## Bacteroides thetaiotaomicron BT_3908 AAA_5 domain-containing protein

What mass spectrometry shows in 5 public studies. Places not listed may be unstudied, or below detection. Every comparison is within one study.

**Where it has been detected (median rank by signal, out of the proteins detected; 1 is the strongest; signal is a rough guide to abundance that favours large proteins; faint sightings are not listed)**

  cultured cells (Bacteroides thetaiotaomicron with Agathobacter rectalis) — rank 780 of 2000 (1 study)
  cultured cells — rank 830 of 2000 (3 studies, 770 to 1000)

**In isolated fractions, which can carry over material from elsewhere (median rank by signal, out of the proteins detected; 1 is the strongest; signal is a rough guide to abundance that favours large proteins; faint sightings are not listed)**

  cultured cells, membranes — rank 790 of 3200 (1 study)

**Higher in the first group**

  egg-white protein vs glucose as sole carbon source — Bacteroides thetaiotaomicron VPI-5482 cultures in minimal medium — 2.8× (n=3)
  mucin vs glucose as sole carbon source — Bacteroides thetaiotaomicron VPI-5482 cultures in minimal medium — 3.4× (n=3)
  soy protein vs glucose as sole carbon source — Bacteroides thetaiotaomicron VPI-5482 cultures in minimal medium — 3× (n=3)

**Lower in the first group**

  BT1221 (G6PDH) deletion vs wild type — whole cells of Bacteroides thetaiotaomicron VPI-5482 — 5.3× (n=6)
  rokA (glucokinase) deletion vs wild type — whole cells of Bacteroides thetaiotaomicron VPI-5482 — 1.8× (n=5)
  rokA deletion in ppGpp0 background vs ppGpp0 alone — whole cells of Bacteroides thetaiotaomicron VPI-5482 — 2× (n=6)